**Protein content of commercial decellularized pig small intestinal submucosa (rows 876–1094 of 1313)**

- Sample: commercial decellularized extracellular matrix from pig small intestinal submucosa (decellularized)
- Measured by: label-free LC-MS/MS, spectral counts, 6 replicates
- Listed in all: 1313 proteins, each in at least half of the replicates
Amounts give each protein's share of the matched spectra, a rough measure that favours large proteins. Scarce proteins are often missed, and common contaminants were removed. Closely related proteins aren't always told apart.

| id | name | abundance (ppm) | detected in |
| --- | --- | --- | --- |
| NAP1L1 | Nucleosome assembly protein 1 like 1 | 120 | 6/6 |
| Q29550 | Liver carboxylesterase | 120 | 5/6 |
| RPIA | Ribose-5-phosphate isomerase | 120 | 5/6 |
| A0A8D0TSM7 | 60S ribosomal protein L7a | 120 | 5/6 |
| HNRNPL | Heteroous nuclear ribonucleoprotein L | 120 | 5/6 |
| A0A8W4FHY5 | Ig-like domain-containing protein | 120 | 5/6 |
| SDSL | L-serine deaminase | 120 | 5/6 |
| ATL3 | Atlastin GTPase 3 | 120 | 5/6 |
| ADIPOQ | Adiponectin, C1Q and collagen domain containing | 120 | 5/6 |
| NOP58 | Nucleolar protein 58 | 120 | 5/6 |
| A0A8D1T2I2 | Serine and arginine rich splicing factor 6 | 120 | 6/6 |
| GNAI3 | G protein subunit alpha i3 | 120 | 6/6 |
| LGALS3 | Galectin | 120 | 6/6 |
| HUWE1 | E3 ubiquitin-protein ligase HUWE1 | 120 | 4/6 |
| APOC3 | Apolipoprotein C-III | 120 | 6/6 |
| DHX15 | ATP-dependent RNA helicase DHX15 | 120 | 6/6 |
| RPL28 | Large ribosomal subunit protein eL28 | 120 | 3/6 |
| SNRPA1 | Small nuclear ribonucleoprotein polypeptide A' | 120 | 5/6 |
| KANK2 | KN motif and ankyrin repeat domain-containing protein 2 | 120 | 4/6 |
| C1QC | Complement C1q C chain | 120 | 3/6 |
| RNPEP | Aminopeptidase B | 120 | 3/6 |
| ATIC | Bifunctional purine biosynthesis protein ATIC | 120 | 3/6 |
| C8G | Complement C8 gamma chain | 110 | 6/6 |
| A0A480WYE0 | IgG heavy chain | 110 | 6/6 |
| LPP | Zyxin | 110 | 5/6 |
| WASF2 | Wiskott-Aldrich syndrome protein family member | 110 | 4/6 |
| A0A480QHI8 | H/ACA ribonucleoprotein complex subunit DKC1 | 110 | 6/6 |
| ARPC1A | Actin-related protein 2/3 complex subunit | 110 | 3/6 |
| ELN | Elastin | 110 | 3/6 |
| QDPR | Dihydropteridine reductase | 110 | 6/6 |
| LDHD | Probable D-lactate dehydrogenase, mitochondrial | 110 | 4/6 |
| EIF3E | Eukaryotic translation initiation factor 3 subunit E | 110 | 4/6 |
| BST1 | ADP-ribosyl cyclase/cyclic ADP-ribose hydrolase | 110 | 6/6 |
| RPRD1B | Regulation of nuclear pre-mRNA domain-containing protein | 110 | 6/6 |
| RCN2 | Reticulocalbin-2 | 110 | 6/6 |
| SLC4A1 | Anion exchange protein | 110 | 5/6 |
| CAMK2G | calcium/calmodulin-dependent protein kinase | 110 | 6/6 |
| DEK | Protein DEK | 110 | 6/6 |
| BABAM2 | BRISC and BRCA1-A complex member 2 | 110 | 6/6 |
| A0A481AD81 | A-kinase anchor protein SPHKAP isoform X1 | 110 | 4/6 |
| SAE1 | SUMO-activating enzyme subunit 1 | 110 | 5/6 |
| TALDO1 | Transaldolase | 110 | 4/6 |
| ACTN3 | Actinin alpha 3 | 110 | 4/6 |
| PDHA1 | Pyruvate dehydrogenase E1 component subunit alpha, somatic form, mitochondrial | 110 | 4/6 |
| FABP6 | Gastrotropin | 110 | 6/6 |
| GNB1 | G protein subunit beta 1 | 110 | 5/6 |
| RBBP4 | RB binding protein 4, chromatin remodeling factor | 110 | 4/6 |
| EDEM1 | alpha-1,2-Mannosidase | 110 | 4/6 |
| SNX5 | Sorting nexin | 100 | 6/6 |
| PCYOX1 | Prenylcysteine oxidase 1 | 100 | 6/6 |
| PSMC6 | Proteasome 26S subunit, ATPase 6 | 100 | 5/6 |
| VPS26A | VPS26, retromer complex component A | 100 | 5/6 |
| RAD23B | UV excision repair protein RAD23 | 100 | 5/6 |
| RPL19 | Ribosomal protein L19 | 100 | 6/6 |
| ATP5PO | ATP synthase peripheral stalk subunit OSCP, mitochondrial | 100 | 5/6 |
| CENPV | Centromere protein V | 100 | 6/6 |
| SNX6 | Sorting nexin | 100 | 6/6 |
| DHDH | Trans-1,2-dihydrobenzene-1,2-diol dehydrogenase | 100 | 5/6 |
| TRIM28 | Transcription intermediary factor 1-beta | 100 | 5/6 |
| UBE2L3 | E2 ubiquitin-conjugating enzyme | 100 | 6/6 |
| MECP2 | Methyl-CpG-binding protein 2 | 100 | 5/6 |
| CYB5A | Cytochrome b5 | 100 | 5/6 |
| A0A8D0TPB7 | Fibrillin-1 | 100 | 5/6 |
| CD9 | CD9 antigen | 100 | 6/6 |
| HDAC2 | Histone deacetylase | 100 | 6/6 |
| HSPD1 | 60 kDa heat shock protein, mitochondrial | 100 | 6/6 |
| FASN | Fatty acid synthase | 100 | 6/6 |
| LOC110259262 | C-type lectin domain-containing protein | 100 | 5/6 |
| ESYT2 | Extended synaptotagmin-2 | 100 | 6/6 |
| MTPN | Myotrophin | 100 | 6/6 |
| CD44 | CD44 antigen | 100 | 6/6 |
| RPS19 | Small ribosomal subunit protein eS19 | 100 | 6/6 |
| GUCY1A1 | Guanylate cyclase soluble subunit alpha-1 | 100 | 6/6 |
| ARF4 | ADP-ribosylation factor | 100 | 4/6 |
| CAV2 | Caveolin-2 | 100 | 4/6 |
| IMPDH | Inosine-5'-monophosphate dehydrogenase | 100 | 4/6 |
| SAR1A | Small COPII coat GTPase SAR1A | 99 | 5/6 |
| SSR4 | Translocon-associated protein subunit delta | 99 | 5/6 |
| SEPTIN4 | Septin 4 | 99 | 5/6 |
| DSTN | Destrin | 98 | 4/6 |
| NFIB | Nuclear factor 1 | 98 | 4/6 |
| PSMA3 | Proteasome subunit alpha type | 97 | 6/6 |
| MYADM | Myeloid associated differentiation marker | 97 | 6/6 |
| PLCD1 | Phosphoinositide phospholipase C | 97 | 6/6 |
| SLC25A3 | Solute carrier family 25 member 3 | 97 | 6/6 |
| APOB | Apolipoprotein B | 96 | 5/6 |
| C1QB | Complement C1q B chain | 96 | 6/6 |
| PEBP1 | Phosphatidylethanolamine-binding protein 1 | 96 | 6/6 |
| A0A480KFC3 | ATP-dependent 6-phosphofructokinase | 95 | 6/6 |
| HSPA1L | Heat shock 70 kDa protein 1-like | 95 | 6/6 |
| PDHB | Pyruvate dehydrogenase E1 component subunit beta | 95 | 6/6 |
| EIF3C | Eukaryotic translation initiation factor 3 subunit C | 95 | 4/6 |
| PSMB10 | Proteasome subunit beta | 95 | 6/6 |
| TOP1 | DNA topoisomerase I | 95 | 5/6 |
| THBS3 | Thrombospondin-3 | 94 | 5/6 |
| LSM8 | U6 snRNA-associated Sm-like protein LSm8 | 94 | 5/6 |
| MATN2 | Matrilin-2 | 94 | 5/6 |
| COL3A1 | Collagen type III alpha 1 chain | 94 | 6/6 |
| COL5A1 | Collagen type V alpha 1 chain | 94 | 5/6 |
| NSUN2 | tRNA (cytosine(34)-C(5))-methyltransferase | 93 | 3/6 |
| NT5C2 | Cytosolic purine 5'-nucleotidase | 93 | 3/6 |
| ROCK1 | Rho-associated protein kinase | 93 | 3/6 |
| A0A8D1BWS0 | L-xylulose reductase | 93 | 3/6 |
| PSMD6 | 26S proteasome non-ATPase regulatory subunit 6 | 92 | 5/6 |
| ADSS2 | Adenylosuccinate synthetase isozyme 2 | 90 | 5/6 |
| ACTR1B | Beta-centractin | 89 | 3/6 |
| CLIC4 | Chloride intracellular channel protein | 89 | 3/6 |
| A0A8D1YA43 | Elongin-B | 89 | 3/6 |
| TFG | Trafficking from ER to golgi regulator | 89 | 3/6 |
| SAR1B | Small COPII coat GTPase SAR1B | 89 | 3/6 |
| ZBTB8OS | Protein archease | 89 | 3/6 |
| LRRC17 | Leucine-rich repeat-containing protein 17 | 89 | 3/6 |
| EPRS1 | Bifunctional glutamate/proline--tRNA ligase | 89 | 3/6 |
| A0A480W7H0 | Serine-threonine kinase receptor-associated protein | 89 | 3/6 |
| A0A480RV81 | Endoplasmin | 89 | 3/6 |
| PTPA | Serine/threonine-protein phosphatase 2A activator | 89 | 3/6 |
| HNRNPA0 | Heterogeneous nuclear ribonucleoprotein A0 | 89 | 3/6 |
| ACAA1 | 3-ketoacyl-CoA thiolase, peroxisomal | 89 | 3/6 |
| STARD10 | START domain-containing protein 10 | 89 | 3/6 |
| SNRPN | Small nuclear ribonucleoprotein-associated protein | 88 | 5/6 |
| SF3B1 | Splicing factor 3B subunit 1 | 88 | 5/6 |
| DMD | Dystrophin | 88 | 5/6 |
| SERPINF2 | Serpin family F member 2 | 88 | 5/6 |
| TACSTD1 | Epithelial cell adhesion molecule | 87 | 5/6 |
| NCKAP1 | Nck-associated protein 1 | 87 | 6/6 |
| ATP1B1 | Sodium/potassium-transporting ATPase subunit beta-1 | 87 | 6/6 |
| NAXE | NAD(P)H-hydrate epimerase | 87 | 6/6 |
| RAB8A | small monomeric GTPase | 87 | 6/6 |
| SSRP1 | FACT complex subunit SSRP1 | 87 | 4/6 |
| CTNNA1 | Catenin alpha-1 | 87 | 4/6 |
| PABPC1 | Polyadenylate-binding protein | 86 | 4/6 |
| PROS1 | Vitamin K-dependent protein S | 86 | 4/6 |
| ATP1B3 | Sodium/potassium-transporting ATPase subunit beta | 85 | 6/6 |
| SCFD1 | Sec1 family domain-containing protein 1 | 85 | 6/6 |
| RAP2A | Ras-related protein Rap-2a | 85 | 4/6 |
| A0A4X1VVV7 | NSF attachment protein alpha | 85 | 4/6 |
| PRPS1 | Ribose-phosphate pyrophosphokinase 1 | 84 | 4/6 |
| CFD | Complement factor D | 84 | 5/6 |
| DNAJA2 | DnaJ homolog subfamily A member 2 | 84 | 5/6 |
| TSN | Translin | 84 | 4/6 |
| SH3BGRL3 | SH3 domain-binding glutamic acid-rich-like protein | 84 | 4/6 |
| SEC22B | Vesicle-trafficking protein SEC22b | 84 | 4/6 |
| ERGIC1 | Endoplasmic reticulum-Golgi intermediate compartment protein | 83 | 4/6 |
| GPD1 | Glycerol-3-phosphate dehydrogenase | 83 | 4/6 |
| HNRNPUL2 | Heterogeneous nuclear ribonucleoprotein U-like protein 2 | 83 | 4/6 |
| HSPA2 | Heat shock-related 70 kDa protein 2 | 82 | 4/6 |
| MTCH2 | Mitochondrial carrier homolog 2 | 81 | 6/6 |
| S100A6 | Protein S100-A6 | 81 | 6/6 |
| A0A8D0HK48 | Sorcin | 80 | 5/6 |
| ATP5PD | ATP synthase peripheral stalk subunit d, mitochondrial | 80 | 5/6 |
| SNRPD3 | Small nuclear ribonucleoprotein Sm D3 | 79 | 6/6 |
| COPE | Coatomer subunit epsilon | 79 | 6/6 |
| PPIC | Peptidyl-prolyl cis-trans isomerase | 79 | 6/6 |
| A0A8D0ZSF0 | Ferritin | 79 | 6/6 |
| TPP1 | Tripeptidyl-peptidase 1 | 79 | 6/6 |
| GART | Trifunctional purine biosynthetic protein adenosine-3 | 79 | 5/6 |
| RPS12 | Small ribosomal subunit protein eS12 | 79 | 6/6 |
| LANCL2 | LanC-like protein 2 | 79 | 5/6 |
| NUCB2 | EF-hand domain-containing protein | 79 | 6/6 |
| PREP | Prolyl endopeptidase | 79 | 6/6 |
| LAMA1 | Basement membrane-specific heparan sulfate proteoglycan core protein | 79 | 6/6 |
| PYCR3 | Pyrroline-5-carboxylate reductase | 79 | 6/6 |
| KNSTRN | Isovaleryl-CoA dehydrogenase, mitochondrial | 79 | 4/6 |
| UFL1 | E3 UFM1-protein ligase 1 | 79 | 4/6 |
| EIF3D | Eukaryotic translation initiation factor 3 subunit D | 79 | 4/6 |
| EHHADH | Peroxisomal bifunctional enzyme | 78 | 5/6 |
| PRPSAP2 | Sodium/mannose cotransporter SLC5A10 | 78 | 5/6 |
| CTNND1 | Catenin delta 1 | 78 | 5/6 |
| OTC | Ornithine transcarbamylase, mitochondrial | 78 | 5/6 |
| HNRNPDL | Heterogeneous nuclear ribonucleoprotein D-like | 78 | 5/6 |
| VPS4B | vesicle-fusing ATPase | 78 | 5/6 |
| ACP1 | Low molecular weight phosphotyrosine protein phosphatase | 78 | 5/6 |
| EML2 | EMAP like 2 | 78 | 4/6 |
| ARPC1B | Actin related protein 2/3 complex subunit 1B | 78 | 4/6 |
| C1QBP | Complement component 1 Q subcomponent-binding protein, mitochondrial | 78 | 4/6 |
| NIBAN2 | Niban apoptosis regulator 2 | 77 | 5/6 |
| NDRG1 | N-myc downstream regulated 1 | 77 | 5/6 |
| XPNPEP1 | Xaa-Pro aminopeptidase 1 | 77 | 5/6 |
| KHDRBS1 | KH domain-containing, RNA-binding, signal transduction-associated protein 1 | 77 | 5/6 |
| DECR1 | 2,4-dienoyl-CoA reductase [(3E)-enoyl-CoA-producing], mitochondrial | 76 | 4/6 |
| QARS1 | Glutamine--tRNA ligase | 74 | 5/6 |
| A0A8D2C8M4 | Calcium voltage-gated channel auxiliary subunit alpha2delta 1 | 74 | 5/6 |
| VCAN | Versican core protein | 73 | 4/6 |
| FNTA | Protein farnesyltransferase/geranylgeranyltransferase type-1 subunit alpha | 73 | 4/6 |
| ALDH6A1 | Methylmalonate-semialdehyde/malonate-semialdehyde dehydrogenase [acylating], mitochondrial | 72 | 4/6 |
| GATD3 | Glutamine amidotransferase-like class 1 domain-containing protein 3A, mitochondrial | 72 | 5/6 |
| SHMT2 | Serine hydroxymethyltransferase | 72 | 5/6 |
| GLYR1 | Cytokine-like nuclear factor N-PAC | 72 | 5/6 |
| SHMT1 | Serine hydroxymethyltransferase | 72 | 5/6 |
| LMCD1 | LIM and cysteine-rich domains protein 1 | 72 | 5/6 |
| NOTO | Protein-lysine N-trimethyltransferase SMYD5 | 72 | 5/6 |
| FAH | Fumarylacetoacetase | 72 | 5/6 |
| SGCD | Sarcoglycan delta | 72 | 5/6 |
| EIF3G | Eukaryotic translation initiation factor 3 subunit G | 72 | 5/6 |
| PRKAR2A | cAMP-dependent protein kinase type II-alpha regulatory subunit | 72 | 5/6 |
| PRKG1 | cGMP-dependent protein kinase | 71 | 4/6 |
| A0A8D0WRS5 | Syntaxin-binding protein 3 | 71 | 3/6 |
| RAD23A | UV excision repair protein RAD23 | 69 | 3/6 |
| CRYM | Ketimine reductase mu-crystallin | 69 | 3/6 |
| CMBL | Carboxymethylenebutenolidase homolog | 69 | 3/6 |
| SNRPD1 | Small nuclear ribonucleoprotein Sm D1 | 69 | 4/6 |
| ATP2B1 | Plasma membrane calcium-transporting ATPase 1 | 69 | 4/6 |
| PPA1 | inorganic diphosphatase | 69 | 3/6 |
| POLR2H | DNA-directed RNA polymerases I, II, and III subunit RPABC3 | 69 | 3/6 |
| AARS1 | Alanine--tRNA ligase | 69 | 3/6 |
| GNA11 | Guanine nucleotide-binding protein subunit alpha-11 | 69 | 3/6 |
| SEC61A1 | SEC61 translocon subunit alpha 1 | 69 | 3/6 |
| F1RGI2 | Platelet-activating factor acetylhydrolase IB subunit alpha1 | 69 | 3/6 |
| DHRS4 | Dehydrogenase/reductase SDR family member 4 | 69 | 3/6 |
| NONO | Non-POU domain-containing octamer-binding protein | 69 | 3/6 |
| A0A480TU09 | Protein NipSnap homolog 3A isoform 1 | 69 | 3/6 |
| NAXD | ATP-dependent (S)-NAD(P)H-hydrate dehydratase | 69 | 3/6 |
| RPL36A | Large ribosomal subunit protein eL42 | 69 | 3/6 |
| A0A8D0QWU3 | NADH dehydrogenase [ubiquinone] 1 alpha subcomplex subunit 10, mitochondrial | 69 | 3/6 |
| A0A480H953 | AP-1 complex subunit mu-1 isoform 2 | 69 | 3/6 |
| A0A481A772 | Proteasome subunit beta | 69 | 3/6 |
| NASP | Nuclear autoantigenic sperm protein | 69 | 3/6 |
| SEC24A | Protein transport protein Sec24A | 69 | 3/6 |
| TRIM31 | Tripartite motif containing 31 | 69 | 3/6 |